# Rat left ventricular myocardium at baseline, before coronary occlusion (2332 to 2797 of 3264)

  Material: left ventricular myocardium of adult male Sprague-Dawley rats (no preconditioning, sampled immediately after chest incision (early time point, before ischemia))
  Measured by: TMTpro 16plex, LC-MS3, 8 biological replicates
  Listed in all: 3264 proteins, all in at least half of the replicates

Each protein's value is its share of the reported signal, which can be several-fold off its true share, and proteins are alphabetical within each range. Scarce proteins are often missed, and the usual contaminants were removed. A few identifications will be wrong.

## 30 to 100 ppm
A0A8I5ZV52 (Uncharacterized protein); AABR07021955.1 (Lamin B receptor); Actr1b (Actin-related protein 1B); Ahcyl1 (S-adenosylhomocysteine hydrolase-like protein 1); Ahsa2 (Activator of HSP90 ATPase homolog 2); Aimp2 (Aminoacyl tRNA synthase complex-interacting multifunctional protein 2); Akr1c9 (3-alpha-hydroxysteroid dehydrogenase); Alpk3 (Alpha-kinase 3); Alpl (Alkaline phosphatase, tissue-nonspecific isozyme); Ankrd17 (Ankyrin repeat domain 17); Apoa2 (Apolipoprotein A-II); Aqp1 (Aquaporin-1); Arap1 (ArfGAP with RhoGAP domain, ankyrin repeat and PH domain 1); Arfgap1 (ADP-ribosylation factor GTPase activating protein 1 heart isoform); Arhgap21 (Rho GTPase-activating protein 21); Arhgef7 (Rho guanine nucleotide exchange factor 7); Arl1 (ADP-ribosylation factor-like protein 1); Arl6ip5 (PRA1 family protein); Arpc1b (Actin-related protein 2/3 complex subunit 1B); As3mt (Arsenite methyltransferase); Atg3 (Ubiquitin-like-conjugating enzyme ATG3); Atp6v0d1 (ATPase H+-transporting V0 subunit D1); Atpaf1 (ATP synthase mitochondrial F1 complex assembly factor 1); Bckdk (Branched-chain alpha-ketoacid dehydrogenase kinase); Bola1 (BolA family member 1); Brk1 (BRICK1 subunit of SCAR/WAVE actin nucleating complex); Btf3 (Basic transcription factor 3).
C1qb (Adiponectin a); C8a (Complement C8 alpha chain); Cacfd1 (Calcium channel flower homolog); Carhsp1 (Calcium-regulated heat stable protein 1); Caskin2 (Cask-interacting protein 2); Cav2 (Caveolin); Cavin3 (Caveolae-associated protein 3); Cc2d1b (Coiled-coil and C2 domain-containing protein 1B); Ccdc90b (Coiled-coil domain-containing protein 90B, mitochondrial); Cd200 (OX-2 membrane glycoprotein); Cfhr1 (Complement factor H-related 1); Cherp (Calcium homeostasis endoplasmic reticulum protein); Chmp2a (Charged multivesicular body protein 2A); Chmp2b (Charged multivesicular body protein 2B); Chmp4b (Charged multivesicular body protein 4B); Chtopl1 (Chromatin target of PRMT1-like 1); Cirbp (Cold-inducible RNA-binding protein); Cope (COPI coat complex subunit epsilon); Cops6 (COP9 signalosome subunit 6); Copz1 (COPI coat complex subunit zeta 1); Copz2 (Coatomer subunit zeta); COX2 (Cytochrome c oxidase subunit 2); Cpb2 (Carboxypeptidase B2); Cpd (Carboxypeptidase D); Cpox (Oxygen-dependent coproporphyrinogen-III oxidase, mitochondrial); Cpsf6 (Cleavage and polyadenylation specificity factor subunit 6); crp (Pentaxin).
Csnk2a2 (Casein kinase 2, alpha prime polypeptide); Ctla2a (Cytotoxic T lymphocyte-associated protein 2 alpha); Ctsl (Procathepsin L); Cyp20a1 (Cytochrome P450 20A1); Dap (Death-associated protein 1); Ddc (Aromatic-L-amino-acid decarboxylase); Ddx46 (Probable ATP-dependent RNA helicase DDX46); Dnajb12 (DnaJ heat shock protein family (Hsp40) member B12); Dnajc5 (DnaJ homolog subfamily C member 5); Dock7 (Dedicator of cytokinesis 7); Dock9 (Dedicator of cytokinesis protein 9); Ehhadh (Peroxisomal bifunctional enzyme); Eif1ax (Eukaryotic translation initiation factor 1A, X-linked); Eif2b2 (Translation initiation factor eIF-2B subunit beta); Eif2s3 (Eukaryotic translation initiation factor 2 subunit 3, X-linked); Elp2 (Elongator complex protein 2); Elp3 (Elongator complex protein 3); Emc1 (ER membrane protein complex subunit 1); Emc3 (ER membrane protein complex subunit 3); Emc4 (ER membrane protein complex subunit 4); Eno2 (Enolase 2, gamma, isoform CRA_d); ENSRNOG00000063148 (Ig-like domain-containing protein); ENSRNOG00000070269 (Proteasome subunit beta type-3); Erlin1 (ER lipid raft-associated 1); Ermp1 (Endoplasmic reticulum metallopeptidase 1); Esam (Endothelial cell-selective adhesion molecule); Exoc1 (Exocyst complex component 1).
Exoc3 (Exocyst complex component 3); Exoc4 (Exocyst complex component Sec8); Fcna (Ficolin (Collagen/fibrinogen domain containing) 1); Fkbp7 (FKBP prolyl isomerase 7); Fn3k (Fructosamine 3 kinase); Fxr2 (Fxr2 protein); Fyn (Tyrosine-protein kinase Fyn); G3bp2 (G3BP stress granule assembly factor 2); Galk2 (N-acetylgalactosamine kinase); Ganc (Glucosidase, alpha); Gapdh-ps2 (Glyceraldehyde-3-phosphate dehydrogenase); Gcln (GCS light chain); Gga1 (Golgi-associated, gamma adaptin ear-containing, ARF-binding protein 1); Glb1 (Beta-galactosidase); Gnaq (Guanine nucleotide-binding protein G(q) subunit alpha); Gnl1 (Gnl1 protein); Golga2 (Golgin subfamily A member 2); Gorasp2 (Golgi reassembly-stacking protein 2); Gpc4 (Glypican 4); Gtpbp1 (GTP-binding protein 1); Gucy1b1 (Guanylate cyclase); Guk1 (Guanylate kinase); Gypc (Glycophorin-C); H2afy2 (Core histone macro-H2A); Hax1 (HCLS1-associated protein X-1); Hddc2 (5'-deoxynucleotidase HDDC2); Hint3 (Adenosine 5'-monophosphoramidase HINT3).
Hmgb3 (High mobility group box 3); Hnrnpdl (Heterogeneous nuclear ribonucleoprotein D-like); Hnrnpll (Heterogeneous nuclear ribonucleoprotein L-like); Homer2 (Homer protein homolog 2); Ifit1bl (Interferon-induced protein with tetratricopeptide repeats 1B-like); Ikzf4 (IKAROS family zinc finger 4); Ilkap (Integrin-linked kinase-associated serine/threonine phosphatase 2C); Jagn1 (Protein jagunal homolog 1); Jpt1 (Jupiter microtubule associated homolog 1); Lamtor1 (Ragulator complex protein LAMTOR1); Lgmn (Legumain); Limd1 (LIM domain-containing protein 1); LOC100361907 (Cfh protein); LOC100911769 (Band 4.1-like protein 1); LOC102555814 (Similar to human chromosome 4 open reading frame 54); LOC314407 (Similar to importin 11); LOC681410 (Heterogeneous nuclear ribonucleoprotein A0); Lrrc20 (Leucine-rich repeat-containing 20); Lsm14b (LSM family member 14B); Lsm7 (LSM7 homolog, U6 small nuclear RNA and mRNA degradation-associated); Macroh2a1 (Core histone macro-H2A.1); Magt1 (Magnesium transporter protein 1); Map2k4 (Mitogen-activated protein kinase kinase 4); Mat2b (Methionine adenosyltransferase 2 subunit beta); Metap1 (Methionine aminopeptidase); Mfge8 (Lactadherin); Mgst3 (Microsomal glutathione S-transferase 3).
Mief2 (Mitochondrial elongation factor 2); Mrpl21 (Mitochondrial ribosomal protein L21); Mrpl24 (Large ribosomal subunit protein uL24m); Mrpl38 (Large ribosomal subunit protein mL38); Mrps25 (Small ribosomal subunit protein mS25); Mtap (S-methyl-5'-thioadenosine phosphorylase); Mtch1 (Mitochondrial carrier 1); Mtg1 (Mitochondrial GTPase 1); Mtm1 (Myotubularin); Mtmr2 (Myotubularin-related protein 2); Mtpap (Mitochondrial poly(A) polymerase); Mtres1 (Mitochondrial transcription rescue factor 1); Myh2 (Myosin heavy chain 2); Myh7b (Myosin heavy chain 7B); Myl9 (Myl9 protein); Myzap (Myocardial zonula adherens protein); Naa35 (N-alpha-acetyltransferase 35, NatC auxiliary subunit); Nbas (NBAS subunit of NRZ tethering complex); ND5 (NADH-ubiquinone oxidoreductase chain 5); Necap1 (Adaptin ear-binding coat-associated protein 1); Nedd4l (NEDD4-like E3 ubiquitin protein ligase); Nedd8 (Ubiquitin-like protein NEDD8); Nes (Nestin); Nppa (Natriuretic peptides A); Nudt21 (Cleavage and polyadenylation specificity factor subunit 5); Nup155 (Nuclear pore complex protein Nup155); Nup54 (Nuclear pore complex protein Nup54).
Oma1 (Metalloendopeptidase OMA1, mitochondrial); Osgepl1 (tRNA N6-adenosine threonylcarbamoyltransferase, mitochondrial); Parp9 (Parp9 protein); Pcbp3 (Poly(rC)-binding protein 3); Pdcd6 (Programmed cell death protein 6); Pde4a (cAMP-specific 3',5'-cyclic phosphodiesterase 4A); Pepd (Xaa-Pro dipeptidase); Pex14 (Peroxisomal membrane protein PEX14); Pf4 (Platelet factor 4); Pgm3 (Phosphoacetylglucosamine mutase); Picalm (Phosphatidylinositol-binding clathrin assembly protein); Pigs (GPI-anchor transamidase component PIGS); Pisd (Phosphatidylserine decarboxylase proenzyme, mitochondrial); Pithd1 (PITH domain-containing 1); Pnkd (PNKD metallo-beta-lactamase domain-containing); Popdc2 (Popeye domain-containing 2); Ppic (Peptidylprolyl isomerase C); Ppox (Protoporphyrinogen oxidase); Ppp1cb (Serine/threonine-protein phosphatase PP1-beta catalytic subunit); Ppp2ca (Serine/threonine-protein phosphatase 2A catalytic subunit alpha isoform); Ppp6r3 (Protein phosphatase 6, regulatory subunit 3); Pros1 (Vitamin K-dependent protein S); Prrc1 (Protein PRRC1); Prxl2b (Prostamide/prostaglandin F synthase); Psmb6 (Proteasome subunit beta type-6); Psmb9 (Proteasome subunit beta); Psmd4 (26S proteasome non-ATPase regulatory subunit 4).
Ptgis (Prostacyclin synthase); Ptpn23 (Tyrosine-protein phosphatase non-receptor type 23); Ptrh2 (Aminoacyl-tRNA hydrolase); Pycr3 (Pyrroline-5-carboxylate reductase 3); Q31266 (MHC class I RT1.Aw3 protein); Q642A4 (UPF0598 protein C8orf82 homolog); Rab3d (GTP-binding protein Rab-3D); Rad23a (RAD23 homolog A, nucleotide excision repair protein); Rad23b (UV excision repair protein RAD23 homolog B); Ralb (Ras-related protein Ral-B); Rarres2 (Retinoic acid receptor responder 2); Rars2 (Arginine--tRNA ligase); Rcn2 (Reticulocalbin-2); Rela (RELA proto-oncogene, NF-kB subunit); Rer1 (Protein RER1); RGD1305713 (Similar to RIKEN cDNA 3110040N11); RGD1309362 (Interferon-gamma-inducible GTPase Ifgga1 protein); Ric8a (Chaperone Ric-8A); Rpl14 (Large ribosomal subunit protein eL14); Rprd1b (Regulation of nuclear pre-mRNA domain-containing 1B); Rptor (Regulatory-associated protein of MTOR, complex 1); Rsl1d1l1 (Ribosomal L1 domain containing 1); Rwdd1 (RWD domain-containing protein 1); S100a9 (Protein S100-A9); sap (Pentaxin); Sat2 (Spermidine/spermine N1-acetyltransferase family member 2); Scn5a (Sodium channel protein type 5 subunit alpha).
Sec61b (Protein transport protein Sec61 subunit beta); Sel1l (Protein sel-1 homolog 1); Setd3 (Actin-histidine N-methyltransferase); Sf3b6 (Splicing factor 3B, subunit 6); Sirt3 (NAD-dependent protein deacetylase); Slc12a4 (Solute carrier family 12 member 4); Slc43a1 (Solute carrier family 43 member 1); Slfn5 (Schlafen family member 5); Smarca4 (Transcription activator BRG1); Smc3 (Structural maintenance of chromosomes protein); Smpd2 (Sphingomyelin phosphodiesterase 2); Smu1 (WD40 repeat-containing protein SMU1); Snrpd3 (Small nuclear ribonucleoprotein Sm D3); Snrpe (Small nuclear ribonucleoprotein polypeptide E); Snx12 (Uncharacterized protein); Sra1 (Steroid receptor RNA activator 1); Srp19 (Signal recognition particle 19); Srsf3 (RCG61099, isoform CRA_b); Stk38 (Serine/threonine kinase 38); Supt16h (SPT16 homolog, facilitates chromatin-remodeling subunit); Swap70 (Switching B-cell complex subunit SWAP70); Tafazzin (Tafazzin); Tesc (Tescalcin); Tmem242 (Transmembrane protein 242); Tmem43 (Transmembrane protein 43); Tomm40l (Mitochondrial import receptor subunit TOM40B); Tp53i11 (Tumor protein p53-inducible protein 11).
Tpd52 (Tumor protein D52); Tpm2 (Similar to tropomyosin 1, embryonic fibroblast-rat, isoform CRA_c); Tra2b (Transformer-2 protein homolog beta); Trdn (Triadin); Tsnax (Translin-associated protein X); Ttc1 (Tetratricopeptide repeat domain 1); Ttll12 (Tubulin tyrosine ligase-like 12); Tubb6 (Tubulin, beta 6 class V); Txlna (Taxilin alpha); Txndc17 (Thioredoxin domain-containing protein 17); Txnrd3 (Thioredoxin-disulfide reductase); Uba5 (Ubiquitin-like modifier-activating enzyme 5); Ube2o (Ubiquitin-conjugating enzyme E2O); Ubqln2 (Ubiquilin 2); Usp2 (Ubiquitin carboxyl-terminal hydrolase 2); Vnn1 (Vanin 1); Vps37c (VPS37C subunit of ESCRT-I); Vps4a (Vacuolar protein sorting-associated protein 4A); Vwa1 (von Willebrand factor A domain-containing protein 1); Vwa5a (von Willebrand factor A domain-containing protein 5A); Vwf (von Willebrand factor); Wipf3 (WAS/WASL-interacting protein family member 3); Zc3h15 (Zinc finger CCCH domain-containing protein 15); Zw10 (Centromere/kinetochore protein zw10 homolog).

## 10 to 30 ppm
A0A8I6ALW9 (Uncharacterized protein); A0A8I6B4A1 (Uncharacterized protein); AABR07044388.2 (Tenascin XB); Aars2 (Alanine--tRNA ligase, mitochondrial); Adck1 (AarF domain-containing kinase 1); Adss (Adenylosuccinate synthetase isozyme 2); Ahnak2 (AHNAK nucleoprotein 2); Akap6 (A-kinase anchor protein 6); Akap9 (A-kinase-anchoring protein 9); Antxr2 (Anthrax toxin receptor); Apex1 (DNA repair nuclease/redox regulator APEX1); Araf (Serine/threonine-protein kinase A-Raf); Arhgap10 (Rho GTPase-activating protein 10); Arhgap35 (Rho GTPase-activating protein 35); Atxn2 (Ataxin 2); Babam2 (BRISC and BRCA1-A complex member 2); Bclaf1 (Mitochondrial fission regulator 2); Bin1 (Myc box-dependent-interacting protein 1); C5H4P9 (Nexilin); Calcoco1 (Calcium-binding and coiled-coil domain-containing protein 1); Camk1 (Calcium/calmodulin-dependent protein kinase type 1); CARM1 (Histone-arginine methyltransferase CARM1); Ccdc124 (Coiled-coil domain-containing 124); Ccdc93 (Coiled-coil domain-containing protein 93); Cd2ap (CD2-associated protein); Cdk5rap1 (Mitochondrial tRNA methylthiotransferase CDK5RAP1); Cela1 (Chymotrypsin-like elastase family member 1).
Cert1 (Ceramide transfer protein); Cfd (Complement factor D); Chmp1a (Charged multivesicular body protein 1a); Chmp3 (Charged multivesicular body protein 3); Ciao2b (Cytosolic iron-sulfur assembly component 2B); Clasp2 (CLIP-associating protein 2); Cma1 (Chymase); Cog1 (Conserved oligomeric Golgi complex subunit 1); Cog6 (Conserved oligomeric Golgi complex subunit 6); Col5a2 (Collagen type V alpha 2 chain); Coq8b (Atypical kinase COQ8B, mitochondrial); Creld1 (Protein disulfide isomerase Creld1); Ddx3x (DEAD box helicase 3, X-linked); Denr (Density-regulated protein); Dnajb2 (DnaJ heat shock protein family (Hsp40) member B2); Eepd1 (Endonuclease/exonuclease/phosphatase family domain-containing protein 1); Efemp1 (EGF-containing fibulin-like extracellular matrix protein 1); Efhd1 (EF-hand domain family, member D1); Efhd2 (EF-hand domain-containing protein D2); Eftud2 (116 kDa U5 small nuclear ribonucleoprotein component); Eif4h (Eukaryotic translation initiation factor 4H); Endod1 (Endonuclease domain-containing 1); Engase (Mannosyl-glycoprotein endo-beta-N-acetylglucosaminidase); Ensa (Alpha-endosulfine); ENSRNOG00000064589 (Ig-like domain-containing protein); Entpd1 (Ectonucleoside triphosphate diphosphohydrolase 1); Epn2 (Epsin-2).
Faf1 (FAS-associated factor 1); Fastkd2 (FAST kinase domain-containing protein 2, mitochondrial); Fbxo40 (F-box protein 40); Fbxo6 (F-box only protein 6); Gapvd1 (GTPase-activating protein and VPS9 domains 1); Gatc (Glutamyl-tRNA(Gln) amidotransferase subunit C, mitochondrial); Git1 (ARF GTPase-activating protein GIT1); Gnai3 (Guanine nucleotide-binding protein G(i) subunit alpha-3); Gosr1 (Golgi SNAP receptor complex member 1); Grb14 (Growth factor receptor-bound protein 14); Herc4 (Probable E3 ubiquitin-protein ligase HERC4); Hmgn5 (High mobility group nucleosome-binding domain-containing protein 5); Hmox1 (Heme oxygenase 1); Hspa12a (Heat shock 70kDa protein 12A (Predicted), isoform CRA_a); Icam1 (Intercellular adhesion molecule 1); Impa2 (Inositol-1-monophosphatase); Kif2a (Kinesin-like protein); Kng2 (Kininogen 2); Kpna6 (Importin subunit alpha); Lipt1 (Lipoyltransferase 1); LOC100909761 (Myotilin); LOC100912534 (DNA-directed RNA polymerases I, II, and III subunit RPABC3); LOC102556347 (Carbonyl reductase (NADPH)); LOC120098629 (60S ribosomal protein L29-like); LOC679963 (Similar to eukaryotic translation elongation factor 1 alpha 1); Lsm4 (LSM4 homolog, U6 small nuclear RNA and mRNA degradation-associated); Lyrm7 (Complex III assembly factor LYRM7).
Map2k6 (Mitogen-activated protein kinase kinase 6); Masp2 (Mannan-binding lectin serine peptidase 2); Mesd (LRP chaperone MESD); Miga2 (Mitoguardin 2); Mob2 (MOB kinase activator 2); Mrpl2 (Large ribosomal subunit protein uL2m); Mrps21 (Mitochondrial ribosomal protein S21); Mrps5 (Mitochondrial ribosomal protein S5); Msrb3 (Methionine sulfoxide reductase B3); Mta2 (Metastasis-associated gene family, member 2); Mybbp1a (Myb-binding protein 1A); Myef2 (Myelin expression factor 2); Ncln (Nicalin); Ngp (Neutrophilic granule protein); Nras (GTPase NRas); Nsun2 (tRNA (cytosine(34)-C(5))-methyltransferase); Nsun4 (NOL1/NOP2/Sun domain family, member 4 (Predicted)); Ntmt1 (N-terminal Xaa-Pro-Lys N-methyltransferase 1); Nudt2 (Bis(5'-nucleosyl)-tetraphosphatase [asymmetrical]); Oga (Protein O-GlcNAcase); Opa1 (Dynamin-like 120 kDa protein, mitochondrial); Osgep (tRNA N6-adenosine threonylcarbamoyltransferase); Otud4 (Ubiquitinyl hydrolase 1); Otud6b (Ubiquitinyl hydrolase 1); Pdia2 (Protein disulfide isomerase family A, member 2); Pdpk1 (3-phosphoinositide-dependent protein kinase 1); Pfas (Phosphoribosylformylglycinamidine synthase).
Phkb (Phosphorylase b kinase regulatory subunit); Pigt (Phosphatidylinositol glycan anchor biosynthesis, class T); Plcd3 (Phospholipase C, delta 3); Plekha5 (Pleckstrin homology domain-containing A5); Ppcs (Phosphopantothenoylcysteine synthetase); Ppm1k (Protein phosphatase Mn(2+)-dependent 1K); Ppp2r5b (Serine/threonine-protein phosphatase 2A 56 kDa regulatory subunit beta isoform); Ppp2r5c (Serine/threonine-protein phosphatase 2A 56 kDa regulatory subunit); Ppt1 (Palmitoyl-protein thioesterase 1); Preb (Guanine nucleotide-exchange factor SEC12); Prpsap2 (Phosphoribosyl pyrophosphate synthase-associated protein 2); Prrc2c (Proline-rich coiled-coil 2C); Ptpn1 (Tyrosine-protein phosphatase non-receptor type 1); Pxmp2 (Peroxisomal membrane protein 2); Rabep1 (Rab GTPase-binding effector protein 1); Rabgap1 (RAB GTPase-activating protein 1); Ranbp3 (RAN-binding protein 3); Raph1 (Ras association (RalGDS/AF-6) and pleckstrin homology domains 1); Rasa1 (RAS p21 protein activator 1, isoform CRA_c); Rbbp4 (RB-binding protein 4, chromatin-remodeling factor); RGD1311345 (Queuosine salvage protein); Rheb (GTP-binding protein Rheb); Rilpl1 (RILP-like protein 1); Ro60 (Ro60, Y RNA-binding protein); Rpl37 (Large ribosomal subunit protein eL37); Rps27l (Small ribosomal subunit protein eS27-like); Rps28 (Small ribosomal subunit protein eS28).
RT1-CE10 (RT1-CE10 protein); S100a6 (Protein S100-A6); S100a8 (Protein S100-A8); Saa4 (Serum amyloid A protein); Sart1 (U4/U6.U5 tri-snRNP-associated protein 1); Scarb2 (Lysosome membrane protein 2); Sec24a (SEC24 homolog A, COPII coat complex component); Sfxn3 (Sidoreflexin); Sh3bgrl (SH3 domain-binding glutamate-rich protein-like); Sirpa (Sirpa protein); Skiv2l (Ski2-like RNA helicase); Slc25a29 (Mitochondrial basic amino acids transporter); Slirp (SRA stem-loop-interacting RNA-binding protein); Sltm (SAFB-like, transcription modulator); Smarcc2 (SWI/SNF-related, matrix-associated, actin-dependent regulator of chromatin, subfamily c, member 2); Smyd5 (SMYD family member 5); Snx18 (Sorting nexin); Sparcl1 (SPARC-like protein 1); Sptan1 (Spectrin alpha chain, non-erythrocytic 1); Srp54a (Signal recognition particle 54A); Stat2 (Signal transducer and activator of transcription 2); Stim1 (Stromal interaction molecule 1); Stk10 (Non-specific serine/threonine protein kinase); Stx7 (Syntaxin-7); Stxbp1 (Syntaxin-binding protein 1); Sugp2 (SURP and G patch domain-containing 2); Taf15 (TATA-box-binding protein-associated factor 15).
Tbc1d4 (TBC1 domain family, member 4); Tbc1d9b (TBC1 domain family member 9B); Tcea1 (Transcription elongation factor A protein 1); Tdrd3 (Tudor domain-containing protein 3); Tgfbi (Transforming growth factor-beta-induced protein ig-h3); Thnsl2 (Threonine synthase-like 2); Timm17b (Translocase of inner mitochondrial membrane 17b); Timmdc1 (Complex I assembly factor TIMMDC1, mitochondrial); Tm9sf2 (Transmembrane 9 superfamily member 2); Tmem245 (Transmembrane protein 245); Tnks1bp1 (Tankyrase 1-binding protein 1); Trappc12 (Trafficking protein particle complex subunit 12); Trim5 (Similar to 9230105E10Rik protein); Trim7 (RING-type E3 ubiquitin transferase); Trip10 (Cdc42-interacting protein 4); Trip11 (Thyroid hormone receptor interactor 11); Trmt112 (Multifunctional methyltransferase subunit TRM112-like protein); Tstd3 (Thiosulfate sulfurtransferase-like domain-containing 3); Tymp (Thymidine phosphorylase); Ube2f (NEDD8-conjugating enzyme UBE2F); Ubr1 (Ubiquitin protein ligase E3 component n-recognin 1); Ubr3 (E3 ubiquitin-protein ligase); Ubtf (Nucleolar transcription factor 1); Ufsp2 (Ufm1-specific protease 2); Use1 (Vesicle transport protein USE1); V5QSV9 (Galectin); vamp2 (Vesicle-associated membrane protein 2).
Vamp3 (Vesicle-associated membrane protein 3); Vamp5 (Vesicle-associated membrane protein 5); Vamp7 (Vesicle-associated membrane protein 7); Vars2 (Valine--tRNA ligase, mitochondrial); Vcan (Chondroitin sulfate proteoglycan 2, isoform CRA_b); Vps11 (Vacuolar protein sorting-associated protein 11 homolog); Vps52 (Vacuolar protein sorting-associated protein 52 homolog); Wdr82 (WD repeat domain 82); Xxylt1 (Xyloside xylosyltransferase 1); Ythdf3 (YTH N(6)-methyladenosine RNA-binding protein 3).